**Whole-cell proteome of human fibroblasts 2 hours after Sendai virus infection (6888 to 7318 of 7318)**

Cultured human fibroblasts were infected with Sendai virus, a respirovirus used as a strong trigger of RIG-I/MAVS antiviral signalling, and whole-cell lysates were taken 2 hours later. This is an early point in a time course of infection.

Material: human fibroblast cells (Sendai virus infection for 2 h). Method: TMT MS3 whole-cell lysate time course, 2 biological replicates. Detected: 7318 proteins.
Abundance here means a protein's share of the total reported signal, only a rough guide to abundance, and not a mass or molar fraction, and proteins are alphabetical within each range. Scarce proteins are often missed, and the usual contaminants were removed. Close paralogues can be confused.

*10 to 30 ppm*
- Acyl-coenzyme A thioesterase 8 (ACOT8)
- Aryl hydrocarbon receptor nuclear translocator 2 (ARNT2)
- Phospholipid-transporting ATPase VD (ATP10D)
- Phospholipid-transporting ATPase IH (ATP11A)
- V-type proton ATPase subunit G 2 (ATP6V1G2)
- BCL-6 corepressor (BCOR)
- Polycomb complex protein BMI-1 (BMI1)
- BMP-binding endothelial regulator protein (BMPER)
- C1GALT1-specific chaperone 1 (C1GALT1C1)
- Uncharacterized protein C1orf21 (C1orf21)
- Calcyphosin (CAPS)
- Cytochrome b-245 light chain (CYBA)
- Cytochrome b-245 chaperone 1 (CYBC1)
- DIS3-like exonuclease 1 (DIS3L)
- Cytoplasmic dynein 2 intermediate chain 1 (DYNC2I1)
- Eukaryotic translation initiation factor 2-alpha kinase 1 (EIF2AK1)
- ELAV-like protein 4 (ELAVL4)
- Exosome complex component RRP41 (EXOSC4)
- F-box/WD repeat-containing protein 11 (FBXW11)
- L-fucose kinase (FCSK)
- Plasma alpha-L-fucosidase (FUCA2)
- Histone acetyltransferase KAT2A (KAT2A)
- Protein max (MAX)
- Probable methyltransferase-like protein 25 (METTL25)
- Probable E3 ubiquitin-protein ligase MID2 (MID2)
- NEDD4 family-interacting protein 1 (NDFIP1)
- Nucleolar protein 4-like (NOL4L)
- Protein OSCP1 (OSCP1)
- PHD finger protein 19 (PHF19)
- Phospholipid phosphatase-related protein type 4 (PLPPR4)
- DNA-directed RNA polymerases I, II, and III subunit RPABC4 (POLR2K)
- Protein O-mannosyl-transferase 1 (POMT1)
- Ribose-phosphate pyrophosphokinase 3 (PRPS1L1)
- Phosphatidylserine synthase 2 (PTDSS2)
- Ras-related protein Rab-28 (RAB28)
- Ras-related protein Rab-36 (RAB36)
- Suppressor APC domain-containing protein 2 (SAPCD2)
- Scavenger receptor class A member 3 (SCARA3)
- SHC-transforming protein 4 (SHC4)
- Apoptosis regulatory protein Siva (SIVA1)
- Solute carrier family 35 member C2 (SLC35C2)
- Synaptosomal-associated protein 25 (SNAP25)
- Small nuclear ribonucleoprotein Sm D1 (SNRPD1)
- Signal peptide peptidase-like 2B (SPPL2B)
- Terminal nucleotidyltransferase 4B (TENT4B)
- Transmembrane protein 120B (TMEM120B)
- Transmembrane protein 94 (TMEM94)
- Transmembrane and ubiquitin-like domain-containing protein 2 (TMUB2)
- Thioredoxin-related transmembrane protein 4 (TMX4)
- DNA topoisomerase 2-binding protein 1 (TOPBP1)
- Probable tRNA (uracil-O(2)-)-methyltransferase (TRMT44)
- Pre-rRNA-processing protein TSR2 homolog (TSR2)
- Tetratricopeptide repeat protein 12 (TTC12)
- Thioredoxin, mitochondrial (TXN2)
- Ubiquitin-associated domain-containing protein 1 (UBAC1)
- Ubiquitin-conjugating enzyme E2 Q2 (UBE2Q2)
- RING finger protein 37 (UBOX5)
- VPS9 domain-containing protein 1 (VPS9D1)
- von Willebrand factor (VWF)
- Zinc finger protein 316 (ZNF316)
- Zinc finger protein 414 (ZNF414)

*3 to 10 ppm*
- Monoacylglycerol lipase ABHD6 (ABHD6)
- Actin-binding LIM protein 1 (ABLIM1)
- Actin-related protein 6 (ACTR6)
- tRNA-specific adenosine deaminase 1 (ADAT1)
- Actin filament-associated protein 1-like 1 (AFAP1L1)
- 1-acyl-sn-glycerol-3-phosphate acyltransferase beta (AGPAT2)
- Cytosolic carboxypeptidase 1 (AGTPBP1)
- UDP-N-acetylglucosamine transferase subunit ALG13 (ALG13)
- Nucleic acid dioxygenase ALKBH1 (ALKBH1)
- Alpha-protein kinase 1 (ALPK1)
- Activating molecule in BECN1-regulated autophagy protein 1 (AMBRA1)
- AMMECR1-like protein (AMMECR1L)
- Ankyrin repeat and SAM domain-containing protein 6 (ANKS6)
- Adenine nucleotide translocase lysine N-methyltransferase (ANTKMT)
- Apolipoprotein L6 (APOL6)
- Rho GTPase-activating protein 20 (ARHGAP20)
- Rho GTPase-activating protein 32 (ARHGAP32)
- Rho GTPase-activating protein 39 (ARHGAP39)
- Rho GTPase-activating protein 42 (ARHGAP42)
- Rho GDP-dissociation inhibitor 2 (ARHGDIB)
- Splicing regulator ARVCF (ARVCF)
- Ankyrin repeat and SOCS box protein 3 (ASB3)
- Autophagy-related protein 13 (ATG13)
- ATP synthase F(0) complex subunit f, mitochondrial (ATP5MF)
- Serine/threonine-protein kinase ATR (ATR)
- N-acetyllactosaminide beta-1,3-N-acetylglucosaminyltransferase 2 (B3GNT2)
- UDP-GlcNAc:betaGal beta-1,3-N-acetylglucosaminyltransferase 9 (B3GNT9)
- Beta-1,4-galactosyltransferase 5 (B4GALT5)
- BAG family molecular chaperone regulator 4 (BAG4)
- Protein BANP (BANP)
- BRCA1-associated RING domain protein 1 (BARD1)
- Bublin coiled-coil protein (BBLN)
- BBSome complex member BBS2 (BBS2)
- B-cell CLL/lymphoma 7 protein family member A (BCL7A)
- BCL-6 corepressor-like protein 1 (BCORL1)
- BET1 homolog (BET1)
- BET1-like protein (BET1L)
- Bridge-like lipid transfer protein family member 2 (BLTP2)
- Bone morphogenetic protein receptor type-1A (BMPR1A)
- BCL2/adenovirus E1B 19 kDa protein-interacting protein 2 (BNIP2)
- BRI3-binding protein (BRI3BP)
- BTB/POZ domain-containing protein 10 (BTBD10)
- F-box/WD repeat-containing protein 1A (BTRC)
- Protein C19orf12 (C19orf12)
- Uncharacterized protein C1orf226 (C1orf226)
- Uncharacterized protein C2orf42 (C2orf42)
- Calcium/calmodulin-dependent protein kinase kinase 1 (CAMKK1)
- Caprin-2 (CAPRIN2)
- E3 ubiquitin-protein ligase Hakai (CBLL1)
- Coiled-coil and C2 domain-containing protein 2A (CC2D2A)
- Coiled-coil domain-containing protein 102A (CCDC102A)
- Coiled-coil domain-containing protein 8 (CCDC8)
- Coiled-coil domain-containing protein 85B (CCDC85B)
- G1/S-specific cyclin-D3 (CCND3)
- M-phase inducer phosphatase 2 (CDC25B)
- Centromere protein L (CENPL)
- Centromere protein O (CENPO)
- Centromere protein S (CENPS)
- Centrosomal protein of 63 kDa (CEP63)
- Centrosomal protein of 76 kDa (CEP76)
- Cocaine esterase (CES2)
- CASP8 and FADD-like apoptosis regulator (CFLAR)
- Cyclin-dependent kinases regulatory subunit 1 (CKS1B)
- CAP-Gly domain-containing linker protein 4 (CLIP4)
- C-Maf-inducing protein (CMIP)
- Cytochrome c oxidase assembly factor 8 (COA8)
- Coronin-2B (CORO2B)
- Cryptochrome-1 (CRY1)
- Centrosome and spindle pole-associated protein 1 (CSPP1)
- DAZ-associated protein 2 (DAZAP2)
- DDB1- and CUL4-associated factor 15 (DCAF15)
- Derlin-1 (DERL1)
- Decreased expression in renal and prostate cancer protein (DERPC)
- Protein DGCR6L (DGCR6L)
- Probable ATP-dependent RNA helicase DHX34 (DHX34)
- Dynein axonemal heavy chain 9 (DNAH9)
- DNA (cytosine-5)-methyltransferase 3A (DNMT3A)
- Diphthine methyl ester synthase (DPH5)
- Dermatan-sulfate epimerase-like protein (DSEL)
- Dual specificity protein phosphatase 1 (DUSP1)
- Transcription factor E2F6 (E2F6)
- EEIG family member 2 (EEIG2)
- Endonuclease/exonuclease/phosphatase family domain-containing protein 1 (EEPD1)
- ETS domain-containing protein Elk-3 (ELK3)
- Epithelial membrane protein 3 (EMP3)
- Epithelial-stromal interaction protein 1 (EPSTI1)
- DNA excision repair protein ERCC-8 (ERCC8)
- ERBB receptor feedback inhibitor 1 (ERRFI1)
- ETS translocation variant 3 (ETV3)
- Protein eva-1 homolog B (EVA1B)
- Nuclease EXOG, mitochondrial (EXOG)
- Coagulation factor X (F10)
- Coagulation factor XIII A chain (F13A1)
- Protein FAM110B (FAM110B)
- Protein FAM117B (FAM117B)
- Protein FAM43A (FAM43A)
- Protein FAM98C (FAM98C)
- Fas-activated serine/threonine kinase (FASTK)
- F-box DNA helicase 1 (FBH1)
- F-box/LRR-repeat protein 4 (FBXL4)
- F-box only protein 11 (FBXO11)
- F-box only protein 21 (FBXO21)
- F-box only protein 33 (FBXO33)
- rRNA-processing protein FCF1 homolog (FCF1)
- Protein fem-1 homolog A (FEM1A)
- FHF complex subunit HOOK-interacting protein 2B (FHIP2B)
- Folliculin-interacting protein 1 (FNIP1)
- Forkhead box protein J3 (FOXJ3)
- Forkhead box protein M1 (FOXM1)
- FYN-binding protein 1 (FYB1)
- GA-binding protein subunit beta-2 (GABPB2)
- Growth arrest-specific protein 7 (GAS7)
- Intron Large complex component GCFC2 (GCFC2)
- Gem-associated protein 2 (GEMIN2)
- Gamma-glutamylaminecyclotransferase (GGACT)
- Glucocorticoid-induced transcript 1 protein (GLCCI1)
- Transcriptional activator GLI3 (GLI3)
- GEM-interacting protein (GMIP)
- tRNA-queuosine alpha-mannosyltransferase (GTDC1)
- Transcription initiation factor IIA subunit 1 (GTF2A1)
- General transcription factor IIH subunit 5 (GTF2H5)
- General transcription factor 3C polypeptide 6 (GTF3C6)
- HAUS augmin-like complex subunit 7 (HAUS7)
- Headcase protein homolog (HECA)
- E3 ubiquitin-protein ligase HECW1 (HECW1)
- Probable E3 ubiquitin-protein ligase HERC3 (HERC3)
- HMG domain-containing protein 4 (HMGXB4)
- Homer protein homolog 1 (HOMER1)
- Interferon-induced transmembrane protein 3 (IFITM3)
- Interferon beta (IFNB1)
- Intraflagellar transport protein 57 homolog (IFT57)
- Interleukin-18 (IL18)
- Protein ILRUN (ILRUN)
- INO80 complex subunit E (INO80E)
- Interleukin-1 receptor-associated kinase-like 2 (IRAK2)
- Integrin beta-1-binding protein 1 (ITGB1BP1)
- Protein Jade-1 (JADE1)
- Tyrosine-protein kinase JAK2 (JAK2)
- Kelch repeat and BTB domain-containing protein 6 (KBTBD6)
- Lysine-specific demethylase 4A (KDM4A)
- Lysine-specific demethylase 5C (KDM5C)
- Putative monooxygenase p33MONOX (KIAA1191)
- UPF0606 protein KIAA1549 (KIAA1549)
- Kinesin-like protein KIF21A (KIF21A)
- Kinesin-associated protein 3 (KIFAP3)
- Krueppel-like factor 4 (KLF4)
- Kelch-like protein 7 (KLHL7)
- Kelch-like protein 9 (KLHL9)
- Histone-lysine N-methyltransferase 2C (KMT2C)
- Lysyl oxidase homolog 4 (LOXL4)
- Low-density lipoprotein receptor-related protein 6 (LRP6)
- Leucine-rich repeat-containing protein 14 (LRRC14)
- Leucine-rich repeat-containing protein 45 (LRRC45)
- Leucine-rich repeat neuronal protein 3 (LRRN3)
- U7 snRNA-associated Sm-like protein LSm11 (LSM11)
- Ly6/PLAUR domain-containing protein 3 (LYPD3)
- ADP-ribose glycohydrolase MACROD2 (MACROD2)
- Mitogen-activated protein kinase kinase kinase kinase 2 (MAP4K2)
- Microtubule-associated serine/threonine-protein kinase 3 (MAST3)
- Metallo-beta-lactamase domain-containing protein 1 (MBLAC1)
- Mucolipin-1 (MCOLN1)
- Multiple epidermal growth factor-like domains protein 8 (MEGF8)
- Homeobox protein Meis1 (MEIS1)
- Sodium-dependent glucose transporter 1 (MFSD4B)
- Mesoderm induction early response protein 3 (MIER3)
- Ubiquitin carboxyl-terminal hydrolase MINDY-1 (MINDY1)
- Probable ubiquitin carboxyl-terminal hydrolase MINDY-4 (MINDY4)
- Protein Mis18-alpha (MIS18A)
- Microphthalmia-associated transcription factor (MITF)
- MORF4 family-associated protein 1 (MRFAP1)
- rRNA methyltransferase 3, mitochondrial (MRM3)
- NADH-ubiquinone oxidoreductase chain 5 (MT-ND5)
- Metallothionein-1X (MT1X)
- Mdm2-binding protein (MTBP)
- Mitochondrial nucleoid-associated protein 1 (MTNAP1)
- Myeloid-associated differentiation marker (MYADM)
- Myb-related protein B (MYBL2)
- N-alpha-acetyltransferase 80 (NAA80)
- N-acylethanolamine-hydrolyzing acid amidase (NAAA)
- Nuclear receptor coactivator 1 (NCOA1)
- NADPH-dependent diflavin oxidoreductase 1 (NDOR1)
- Acyl carrier protein, mitochondrial (NDUFAB1)
- NADH dehydrogenase [ubiquinone] iron-sulfur protein 7, mitochondrial (NDUFS7)
- Endonuclease 8-like 2 (NEIL2)
- Serine/threonine-protein kinase Nek3 (NEK3)
- NFATC2-interacting protein (NFATC2IP)
- NF-kappa-B inhibitor epsilon (NFKBIE)
- Nuclear transcription factor Y subunit alpha (NFYA)
- Nitric oxide-associated protein 1 (NOA1)
- Nocturnin (NOCT)
- Nuclear receptor subfamily 2 group F member 6 (NR2F6)
- Nuclear respiratory factor 1 (NRF1)
- NudC domain-containing protein 2 (NUDCD2)
- 8-oxo-dGDP phosphatase NUDT18 (NUDT18)
- Oxysterol-binding protein 2 (OSBP2)
- Polyadenylate-binding protein 2 (PABPN1)
- Phosphofurin acidic cluster sorting protein 2 (PACS2)
- Protein mono-ADP-ribosyltransferase PARP10 (PARP10)
- Probable proline--tRNA ligase, mitochondrial (PARS2)
- InaD-like protein (PATJ)
- POZ-, AT hook-, and zinc finger-containing protein 1 (PATZ1)
- PAX-interacting protein 1 (PAXIP1)
- Protocadherin beta-8 (PCDHB8)
- Protocadherin gamma-A4 (PCDHGA4)
- Polycomb group RING finger protein 5 (PCGF5)
- Programmed cell death protein 2 (PDCD2)
- Peroxisomal ATPase PEX6 (PEX6)
- Protein-glucosylgalactosylhydroxylysine glucosidase (PGGHG)
- Pyroglutamyl-peptidase 1 (PGPEP1)
- Phagosome assembly factor 1 (PHAF1)
- Histone lysine demethylase PHF8 (PHF8)
- Phosphorylase b kinase regulatory subunit alpha, skeletal muscle isoform (PHKA1)
- Phosphatidylinositol 3-kinase regulatory subunit gamma (PIK3R3)
- Membrane-associated phosphatidylinositol transfer protein 2 (PITPNM2)
- Pleckstrin homology domain-containing family M member 1 (PLEKHM1)
- Proteolipid protein 2 (PLP2)
- Phospholipid scramblase 1 (PLSCR1)
- Probable thioesterase PNKD (PNKD)
- POC1 centriolar protein homolog A (POC1A)
- DNA polymerase subunit gamma-1 (POLG)
- Protein phosphatase 1 regulatory subunit 15A (PPP1R15A)
- Serine/threonine-protein phosphatase 2A regulatory subunit B'' subunit beta (PPP2R3B)
- Phosphatidylinositol 3,4,5-trisphosphate-dependent Rac exchanger 1 protein (PREX1)
- Protein arginine N-methyltransferase 7 (PRMT7)
- Endothelial protein C receptor (PROCR)
- Proline-rich protein 14 (PRR14)
- Prostamide/prostaglandin F synthase (PRXL2B)
- Peroxiredoxin-like 2C (PRXL2C)
- Pentatricopeptide repeat-containing protein 1, mitochondrial (PTCD1)
- PX domain-containing protein 1 (PXDC1)
- Glutaminyl-peptide cyclotransferase-like protein (QPCTL)
- Rab11 family-interacting protein 2 (RAB11FIP2)
- Rab11 family-interacting protein 3 (RAB11FIP3)
- Ras-related protein Rab-20 (RAB20)
- Guanine nucleotide exchange factor MSS4 (RABIF)
- Cell cycle checkpoint protein RAD17 (RAD17)
- Ran guanine nucleotide release factor (RANGRF)
- Retinoic acid receptor alpha (RARA)
- DNA endonuclease RBBP8 (RBBP8)
- Putative ribosome-binding factor A, mitochondrial (RBFA)
- Reticulophagy regulator 2 (RETREG2)
- Rhophilin-2 (RHPN2)
- Chaperone Ric-8B (RIC8B)
- E3 ubiquitin-protein ligase RING2 (RNF2)
- E3 ubiquitin-protein ligase RNF4 (RNF4)
- Ribosomal protein S6 kinase beta-2 (RPS6KB2)
- Ras-related GTP-binding protein A (RRAGA)
- Ribonucleoside-diphosphate reductase subunit M2 B (RRM2B)
- Runt-related transcription factor 2 (RUNX2)
- AP-4 complex accessory subunit RUSC1 (RUSC1)
- AP-4 complex accessory subunit RUSC2 (RUSC2)
- RWD domain-containing protein 2B (RWDD2B)
- Protein S100-A2 (S100A2)
- Sal-like protein 1 (SALL1)
- DNA-binding protein SATB2 (SATB2)
- Short coiled-coil protein (SCOC)
- Secreted and transmembrane protein 1 (SECTM1)
- Sentrin-specific protease 2 (SENP2)
- Sentrin-specific protease 5 (SENP5)
- Swi5-dependent recombination DNA repair protein 1 homolog (SFR1)
- Protein Shroom1 (SHROOM1)
- NAD-dependent protein deacetylase sirtuin-3, mitochondrial (SIRT3)
- Homeobox protein SIX4 (SIX4)
- S-phase kinase-associated protein 2 (SKP2)
- Zinc transporter ZIP11 (SLC39A11)
- Solute carrier family 41 member 1 (SLC41A1)
- Sodium/myo-inositol cotransporter (SLC5A3)
- Small integral membrane protein 19 (SMIM19)
- snRNA-activating protein complex subunit 3 (SNAPC3)
- snRNA-activating protein complex subunit 5 (SNAPC5)
- Syntaphilin (SNPH)
- U11/U12 small nuclear ribonucleoprotein 48 kDa protein (SNRNP48)
- Extracellular superoxide dismutase [Cu-Zn] (SOD3)
- Transcription factor Sp4 (SP4)
- SPOC domain-containing protein 1 (SPOCD1)
- Afadin- and alpha-actinin-binding protein (SSX2IP)
- Stanniocalcin-2 (STC2)
- SCL-interrupting locus protein (STIL)
- Serine/threonine-protein kinase 11-interacting protein (STK11IP)
- Serine/threonine-protein kinase 32B (STK32B)
- Steryl-sulfatase (STS)
- Histone-lysine N-methyltransferase SUV39H2 (SUV39H2)
- Pre-mRNA-splicing factor SYF2 (SYF2)
- TGF-beta-activated kinase 1 and MAP3K7-binding protein 3 (TAB3)
- TANK-binding kinase 1-binding protein 1 (TBKBP1)
- Trichoplein keratin filament-binding protein (TCHP)
- Terminal nucleotidyltransferase 4A (TENT4A)
- Telomeric repeat-binding factor 1 (TERF1)
- Transcription factor EB (TFEB)
- TCF3 fusion partner (TFPT)
- Rho guanine nucleotide exchange factor TIAM2 (TIAM2)
- Transmembrane 7 superfamily member 3 (TM7SF3)
- Transmembrane and coiled-coil domain-containing protein 6 (TMCO6)
- Transmembrane protein 106A (TMEM106A)
- Transmembrane protein 143 (TMEM143)
- Transmembrane protein 204 (TMEM204)
- Transmembrane protein 208 (TMEM208)
- Transmembrane protein 222 (TMEM222)
- Transmembrane protein 41A (TMEM41A)
- Transmembrane protein 59 (TMEM59)
- Mechanosensitive cation channel TMEM63A (TMEM63A)
- Trimethyllysine dioxygenase, mitochondrial (TMLHE)
- DNA topoisomerase 3-alpha (TOP3A)
- Tubulin polyglutamylase complex subunit 1 (TPGS1)
- tRNA (cytosine(38)-C(5))-methyltransferase (TRDMT1)
- Tripartite motif-containing protein 14 (TRIM14)
- E3 ubiquitin-protein ligase TRIM41 (TRIM41)
- Short transient receptor potential channel 4-associated protein (TRPC4AP)
- Tetraspanin-9 (TSPAN9)
- Tetratricopeptide repeat protein 8 (TTC8)
- Dolichyl-diphosphooligosaccharide--protein glycosyltransferase subunit TUSC3 (TUSC3)
- Thioredoxin domain-containing protein 11 (TXNDC11)
- Thioredoxin domain-containing protein 15 (TXNDC15)
- Ubiquinol-cytochrome-c reductase complex assembly factor 3 (UQCC3)
- Ubiquitin carboxyl-terminal hydrolase 12 (USP12)
- Ubiquitin carboxyl-terminal hydrolase 46 (USP46)
- Ubiquitin carboxyl-terminal hydrolase 9Y (USP9Y)
- Valine--tRNA ligase, mitochondrial (VARS2)
- Ventricular zone-expressed PH domain-containing protein homolog 1 (VEPH1)
- Transcription cofactor vestigial-like protein 4 (VGLL4)
- Vacuole membrane protein 1 (VMP1)
- Vacuolar protein sorting-associated protein 37C (VPS37C)
- Serine/threonine-protein kinase VRK3 (VRK3)
- WD repeat-containing protein 25 (WDR25)
- WD and tetratricopeptide repeats protein 1 (WDTC1)
- WD repeat and SOCS box-containing protein 2 (WSB2)
- NEDD4-like E3 ubiquitin-protein ligase WWP1 (WWP1)
- Ubiquitin thioesterase OTU1 (YOD1)
- Zinc finger and BTB domain-containing protein 20 (ZBTB20)
- Zinc finger and BTB domain-containing protein 3 (ZBTB3)
- Zinc finger CCHC domain-containing protein 14 (ZCCHC14)
- Zinc finger CCHC-type and RNA-binding motif-containing protein 1 (ZCRB1)
- Palmitoyltransferase ZDHHC6 (ZDHHC6)
- AN1-type zinc finger protein 6 (ZFAND6)
- Zinc finger protein 185 (ZNF185)
- Zinc finger protein 268 (ZNF268)
- Zinc finger protein 444 (ZNF444)
- Zinc finger protein 469 (ZNF469)
- Zinc finger protein 574 (ZNF574)
- Zinc finger protein 746 (ZNF746)
- Zinc finger protein 770 (ZNF770)
- U2 small nuclear ribonucleoprotein auxiliary factor 35 kDa subunit-related protein 2 (ZRSR2)

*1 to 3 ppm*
- V-type proton ATPase 16 kDa proteolipid subunit c (ATP6V0C)
- Bcl-2 homologous antagonist/killer (BAK1)
- Ectonucleoside triphosphate diphosphohydrolase 7 (ENTPD7)
- Fanconi anemia core complex-associated protein 100 (FAAP100)
- Fanconi anemia group A protein (FANCA)
- Fanconi anemia group G protein (FANCG)
- BTB/POZ domain-containing protein KCTD2 (KCTD2)
- Kinase suppressor of Ras 1 (KSR1)
- U6 snRNA-associated Sm-like protein LSm5 (LSM5)
- Lymphocyte antigen 75 (LY75)
- Mesoderm-specific transcript homolog protein (MEST)
- Protein AF1q (MLLT11)
- Protein Mis18-beta (OIP5)
- DNA-directed RNA polymerases I, II, and III subunit RPABC2 (POLR2F)
- Protein phosphatase 1 regulatory subunit 3G (PPP1R3G)
- 5'-AMP-activated protein kinase catalytic subunit alpha-2 (PRKAA2)
- DNA repair and recombination protein RAD54B (RAD54B)
- E3 ubiquitin-protein ligase RNF6 (RNF6)
- Transmembrane protein 62 (TMEM62)
- Protein Tob2 (TOB2)
- Tubulin epsilon chain (TUBE1)
- Twinkle mtDNA helicase (TWNK)
- Zinc finger protein 668 (ZNF668)

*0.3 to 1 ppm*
- COUP transcription factor 2 (NR2F2)
- Histone-lysine N-methyltransferase SETD1B (SETD1B)
- Probable RNA polymerase II nuclear localization protein SLC7A6OS (SLC7A6OS)
- Transcription initiation factor TFIID subunit 5 (TAF5)
- Protein THEMIS2 (THEMIS2)